Title: F-box/LRR-repeat protein 12 (FBXL12), Homo sapiens [Q9NXK8]

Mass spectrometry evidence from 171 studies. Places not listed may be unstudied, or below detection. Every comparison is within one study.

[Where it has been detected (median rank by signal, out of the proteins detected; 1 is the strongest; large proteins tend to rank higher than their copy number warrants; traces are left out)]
  colon goblet cells: no. 920 of 6800 (1 study)
  H9 embryonic stem cells: no. 850 of 4600 (1 study)
  head and neck squamous cell carcinoma tumor: no. 1700 of 9200 (1 study)
  transplanted colon organoids: no. 2000 of 4700 (1 study)
  HMy2.C1R cells: no. 2600 of 7700 (1 study)
  QBI-293 cells: no. 2800 of 7000 (1 study)
  MV4-11 cells: no. 3000 of 7000 (4 studies, 640 to 5000)
  naive T cells: no. 2600 of 5400 (1 study)
  MDA-MB-231 cells: no. 3000 of 7000 (3 studies, 2400 to 4800)
  MDA-MB-468 cells: no. 2900 of 6700 (3 studies, 2300 to 3300)
  THP-1 cells (Homo sapiens with Semliki Forest virus): no. 2600 of 4900 (1 study)
  memory T cells: no. 2900 of 5500 (1 study)
  HL-60 cells: no. 2900 of 5600 (2 studies, 2200 to 3700)
  trophectoderm-like cells: no. 3800 of 8600 (1 study)
  THP-1 cells: no. 3100 of 6000 (7 studies, 1300 to 4000)
  diffuse intrinsic pontine glioma cells: no. 2600 of 4100 (1 study)
  hESC-derived organoids: no. 3400 of 7200 (1 study)
  colon organoids: no. 3500 of 7500 (1 study)
  TEX cells: no. 3400 of 6800 (1 study)
  KYSE-270 cells: no. 3800 of 8300 (1 study)
  melanoma cells: no. 3600 of 7400 (1 study)
  ovarian tumor: no. 3800 of 8100 (2 studies, 3700 to 3900)
  OVSAHO cells: no. 2900 of 5000 (1 study)
  LP-1 cells: no. 3800 of 8100 (1 study)
  Ramos cells: no. 3500 of 6700 (2 studies, 2900 to 4100)
  MEG-01 cells: no. 3700 of 7400 (1 study)
  HEK293 cells: no. 3800 of 8000 (10 studies, middle half 2900 to 5100)
  SKOV3-IP1 cells: no. 3400 of 6300 (1 study)
  H460 cells: no. 3500 of 6500 (1 study)
  OPM-2 cells: no. 4000 of 8100 (1 study)
  Caco-2 cells: no. 3700 of 6800 (3 studies, 2200 to 4900)
  monocyte-derived macrophages: no. 3400 of 5700 (1 study)
  HMC3 cells: no. 4100 of 8200 (1 study)
  IGROV1 cells: no. 3300 of 5200 (1 study)
  HT-1080 cells: no. 4300 of 8500 (2 studies, 2800 to 5800)
  SK-MEL-2 cells: no. 3800 of 6600 (1 study)
  neural stem cells: no. 4300 of 8400 (2 studies, 3500 to 5100)
  Huh7 cells: no. 4600 of 9000 (4 studies, 3900 to 6600)
  D283 Med cells: no. 4700 of 9600 (1 study)
  293T cells (Homo sapiens with Severe acute respiratory syndrome coronavirus 2): no. 4200 of 7600 (1 study)
  NB4 cells: no. 3800 of 6000 (1 study)
  PANC-1 cells: no. 4500 of 8400 (3 studies, 2800 to 5300)
  patient-derived tumoroids: no. 4000 of 6600 (1 study)
  lymphoma cell lines: no. 4700 of 9100 (1 study)
  cervical squamous cell carcinoma cells: no. 4000 of 6300 (1 study)
  293T cells: no. 4300 of 7600 (1 study)
  H1299 cells: no. 4400 of 7500 (2 studies, 4300 to 4400)
  HAP1 cells: no. 4200 of 7000 (6 studies, 170 to 5400)
  A2780 cells: no. 4300 of 7300 (3 studies, 2700 to 4900)
  HepG2 cells: no. 4600 of 8200 (6 studies, 3700 to 5300)
  SH-SY5Y cells: no. 4700 of 8400 (5 studies, 2600 to 4900)
  HEK293T cells: no. 4600 of 8000 (6 studies, 2700 to 5400)
  HCT116 cells: no. 4400 of 7200 (9 studies, middle half 4200 to 5400)
  SU.86.86 cells: no. 4600 of 7900 (1 study)
  SUM159PT cells: no. 3800 of 5500 (1 study)
  iPSC-derived cardiomyocytes: no. 5400 of 11000 (1 study)
  1321N1 cells: no. 5400 of 11000 (1 study)
  MIA PaCa-2 cells: no. 4600 of 7700 (2 studies, 3800 to 5400)
  Jurkat cells: no. 4500 of 7500 (4 studies, 3000 to 5100)
  fibroblasts: no. 4600 of 7600 (1 study)
  embryonic stem cells: no. 5000 of 9000 (3 studies, 3800 to 5800)
  cultured cancer cells: no. 4800 of 8300 (1 study)
  K562 cells: no. 4400 of 6900 (12 studies, middle half 3500 to 4900)
  iPSC-derived midbrain progenitor cells: no. 4300 of 6700 (1 study)
  U2OS cells: no. 5100 of 9300 (2 studies, 4900 to 5400)
  Huh7 cells (Homo sapiens with Severe acute respiratory syndrome coronavirus 2): no. 4700 of 7600 (1 study)
  induced pluripotent stem cells: no. 4800 of 7900 (8 studies, middle half 4100 to 5000)
  A549 cells: no. 4900 of 8000 (4 studies, 1200 to 5500)
  SaOS-2 cells: no. 4600 of 7000 (1 study)
  SW480 cells: no. 4900 of 7800 (2 studies, 4100 to 5700)
  BT-549 cells: no. 4700 of 7000 (1 study)
  THP-1 macrophages (Homo sapiens with Vaccinia virus): no. 4700 of 7200 (1 study)
  THP-1 macrophages: no. 4700 of 7100 (1 study)
  Caco-2 cells (Homo sapiens with Severe acute respiratory syndrome coronavirus 2): no. 4800 of 7400 (1 study)
  NCI-H660 cells: no. 5400 of 9500 (1 study)
  MCF7 cells: no. 5300 of 8900 (1 study)
  A375 cells: no. 4700 of 7100 (2 studies, 4100 to 5400)
  Ishikawa cells: no. 4700 of 6800 (1 study)
  HT-29 cells: no. 5300 of 8600 (2 studies, 4300 to 6400)
  LM2 cells: no. 4900 of 7100 (1 study)
  NALM-6 cells: no. 5300 of 8100 (1 study)
  medulloblastoma: no. 5300 of 8200 (1 study)
  SK-MEL-147 cells: no. 5300 of 8000 (1 study)
  JJN-3 cells: no. 5400 of 8400 (1 study)
  SK-MEL-28 cells: no. 6100 of 11000 (1 study)
  PC-3 cells: no. 5600 of 9000 (1 study)
  medulloblastoma tumor: no. 5400 of 8300 (1 study)
  1BR3-hTERT cells: no. 5100 of 7400 (1 study)
  COR-L24 cells: no. 5500 of 8500 (1 study)
  LPS141 cells: no. 5400 of 8200 (1 study)
  leukemic stem/progenitor cells: no. 5300 of 7800 (1 study)
  prostate cancer cells: no. 5900 of 9600 (1 study)
  TT cells: no. 5500 of 8100 (1 study)
  embryoid bodies: no. 5900 of 9000 (1 study)
  LS180 cells: no. 6500 of 11000 (1 study)
  mobilized peripheral blood CD34+ cells: no. 5800 of 8300 (1 study)
  foreskin fibroblasts: no. 6200 of 9000 (1 study)

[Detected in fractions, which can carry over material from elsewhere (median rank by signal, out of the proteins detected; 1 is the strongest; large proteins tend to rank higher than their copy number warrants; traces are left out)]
  SW480 cells, culture medium: no. 540 of 5100 (1 study)

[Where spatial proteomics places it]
  cytosol, including cytoskeleton: HCC827 cells, NCI-H322 cells, U251 cells
  nucleus: NCI-H2009 cells
  cytosol: HEK293 cells

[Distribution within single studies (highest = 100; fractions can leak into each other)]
  HCC1187 cells 100, HCC1569 cells 88, HCC1954 cells 70, BT-549 cells 67, down to SK-BR-3 cells 41
  KARPAS-45 cells 100, P12-ICHIKAWA cells 85, COG-LL-317 cells 84, PEER cells 82, down to TALL-104 cells 38
  Hep3B cells 100, Huh7 cells 92, HepG2 cells 74, PH5CH hepatocytes 50, down to PLC/PRF/5 cells 15
  PH5CM-LTb1 cells 100, Hep3B cells 90, Huh7 cells 84, HepG2 cells 67, down to PLC/PRF/5 cells 13
  fractions of neural stem cells: nucleus 100, whole 59, cytosol 49
  MOLM-16 cells 100, K562 cells 57, NOMO-1 cells 47

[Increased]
  thalidomide-degrader-resistant vs parental [human A1847 ovarian cancer cells]: 2.2x (n=4)
  gemcitabine (20 nM, 24 h) vs untreated [human A375 melanoma cells]: 1.5x (n=3)
  ancestral SARS-CoV-2 (7 days) vs not infected [human Calu-3 lung adenocarcinoma cells]: 1.4x (n=3)
  alpha variant SARS-CoV-2 (7 days) vs not infected [human Calu-3 lung adenocarcinoma cells]: 1.9x (n=3)
  covalent PIN1 inhibitor CL41 vs DMSO [cultured human cells]: 1.3x (n=2)
  covalent PIN1 inhibitor CL71 vs DMSO [cultured human cells]: 1.4x (n=2)
  IFNγ vs untreated, in TAP2 knockout cells [human HAP1 TAP2 knockout cells]: 3.3x (n=3)
  hypoxia (1% O2, 1 week) vs normoxia (21% O2) [human HEK293 wild-type cells]: 1.6x (n=3)
  iPSC 201B7 vs parental dermal fibroblasts [human induced pluripotent stem cells 201B7 vs human dermal fibroblasts HDF1388 in culture]: 2.1x (n=3)
  day 3 of neuronal differentiation vs undifferentiated iPSCs [human KOLF2.1J iPSCs differentiated into neurons in culture]: 1.6x (n=5)
  imatinib-resistant ImR vs parental K562, both drug-free [human K562 chronic myeloid leukemia cells and their imatinib-resistant derivative ImR]: 1.4x (n=4)
  differentiation day 4 (96 h) vs proliferating myoblasts (day -1) [immortalized human KM155C25 skeletal muscle satellite cells]: 1.3x (n=3)
  PMA (96 h) vs untreated [human MO3.13 oligodendroglial cell line]: 1.7x (n=3)
  wheldone (1 µM, 24 h) vs DMSO [human OV231 ovarian cancer cells]: 2x (n=3)
  5 uM brequinar (24 h) vs DMSO [human PaTu-8988T pancreatic cancer cells]: 1.3x (n=3)
  JNJ-64619178 plus indisulam (96 h) vs DMSO [human PSN1 pancreatic cancer cells]: 1.6x (n=8)
  STAU1 knockdown vs control [human RD embryonal rhabdomyosarcoma cells]: 1.6x (n=3)
  48 h after enzymatic dissociation vs undissociated monolayer [human induced pluripotent stem cell-derived retinal pigment epithelium monolayers]: 1.3x (n=3)
  DON vs untreated [human U1 promonocytic cells latently infected with HIV-1]: 1.5x (n=3)
  DON plus prostratin vs untreated [human U1 promonocytic cells latently infected with HIV-1]: 1.5x (n=3)
  DON plus prostratin vs untreated [human U937 promonocytic cells]: 1.3x (n=3)

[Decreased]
  6 h after induction vs uninduced, both DMSO vehicle [chromatin fraction of human BLaER1 cells]: quantified only in 0 h DMSO (n=3)
  interferon gamma (600 ng/ml, 48 h) vs DMSO vehicle control [colorectal cancer patient-derived organoid cells expanded in culture]: 1.7x (n=3)
  IFNγ vs untreated [human HAP1 wild-type cells]: 1.7x (n=3)
  PNPLA3-I148M vs wild-type PNPLA3 [human Hep3B hepatoma cells with endogenous PNPLA3 (HiBiT-tagged)]: 1.3x (n=8)
  elesclomol with CuCl2 vs vehicle (DMSO) [human HT-1080 fibrosarcoma cells]: 1.3x (n=3)
  NCGC-6782 (1 µM, 24 h) vs DMSO [human HT-1080 cells]: 6x (n=4)
  replicative senescent vs proliferative [NP-40-soluble fraction of human IMR90 lung fibroblasts]: 1.6x (n=4)
  Inflachromene (5 days) vs untreated [proliferative early-passage human IMR90 lung fibroblasts]: 1.6x (n=3)
  DMAG-17 (3 days) vs untreated [proliferative early-passage human IMR90 lung fibroblasts]: 3.2x (n=3)
  Ngn2-induced neurons (18 days) vs hiPSCs [human hiPSC-derived Ngn2-induced neurons vs human hiPSCs]: 3.8x (n=2)
  day 7 of neuronal induction vs undifferentiated iPSCs [human iPSC-derived cells carrying doxycycline-inducible NGN2, cultured feeder-free]: 2.4x (n=3)
  day 14 of neuronal induction vs undifferentiated iPSCs [human iPSC-derived cells carrying doxycycline-inducible NGN2, cultured feeder-free]: 2.2x (n=3)
  day 17 of differentiation vs day 0 [human induced pluripotent stem cells differentiated into keratinocytes in culture]: 1.9x (n=5)
  day 10 of neuronal differentiation vs undifferentiated iPSCs [human KOLF2.1J iPSCs differentiated into neurons in culture]: 1.6x (n=5)
  day 14 of neuronal differentiation vs undifferentiated iPSCs [human KOLF2.1J iPSCs differentiated into neurons in culture]: 2.1x (n=5)
  day 21 of neuronal differentiation vs undifferentiated iPSCs [human KOLF2.1J iPSCs differentiated into neurons in culture]: 2.4x (n=5)
  day 28 of neuronal differentiation vs undifferentiated iPSCs [human KOLF2.1J iPSCs differentiated into neurons in culture]: 3.5x (n=5)
  day 11 of differentiation vs day 0 iPSCs [human Ff-I01 iPSCs differentiated into hepatocyte-like cells in 2D culture]: 1.3x (n=3)
  day 13 of differentiation vs day 0 iPSCs [human Ff-I01 iPSCs differentiated into hepatocyte-like cells in 2D culture]: 1.6x (n=3)
  TGF-β1 vs untreated [conditioned medium of human LX-2 hepatic stellate cell line]: 1.6x (n=4)
  palbociclib (7 days) vs DMSO, serum-free medium for the last 24 h [human MDA-MB-231 breast cancer cells]: 1.4x (n=3)
  radioresistant OE33R vs parental radiosensitive OE33P [human OE33 oesophageal adenocarcinoma cells]: 1.9x (n=4)
  day 3 vs day 0 of neuronal induction, 2D culture [human ReNcell neural stem cells differentiated into neurons]: 2x (n=2)
  day 8 vs day 0 of neuronal induction, 2D culture [human ReNcell neural stem cells differentiated into neurons]: 3.1x (n=2)
  day 18 vs day 0 of neuronal induction, 2D culture [human ReNcell neural stem cells differentiated into neurons]: 2.2x (n=2)
  day 3 vs day 0 of neuronal induction, 3D culture [human ReNcell neural stem cells differentiated into neurons]: 1.9x (n=2)
  temozolomide for 10 days vs untreated [human U251 glioblastoma cells under continuous temozolomide treatment]: 1.7x (n=5)
  TBXT-inhibiting DARPin D4 vs control DARPin E3_5, both with non-targeting sgRNA [human UM-Chor1 chordoma cells expressing Cas9]: 1.8x (n=3)
  TBXT-inhibiting DARPin D4 vs control DARPin E3_5, both with IGFBP3 knockout [human UM-Chor1 chordoma cells expressing Cas9]: 2x (n=3)

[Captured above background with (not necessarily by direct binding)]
  TwinStrep-AMPK alpha1 pull-down vs vector control pull-down [Strep affinity pull-downs from human HEK293T cells]: 5.9x (n=3)

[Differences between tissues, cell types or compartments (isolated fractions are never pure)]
  nucleus vs cytosol, resting cells [Homo sapiens CD4+ T cells]: 2.2x lower (n=3)
  membrane/organelle fraction vs cytosol, resting cells [Homo sapiens CD4+ T cells]: 1.5x lower (n=3)
  HLE cells vs PH5CH hepatocytes [Homo sapiens]: 1.6x lower (n=3)
  KURAMOCHI vs OVSAHO cells [Homo sapiens]: 2.4x lower (n=6)
  nucleus vs cytosol [human neural stem cells]: 1.8x higher (n=4)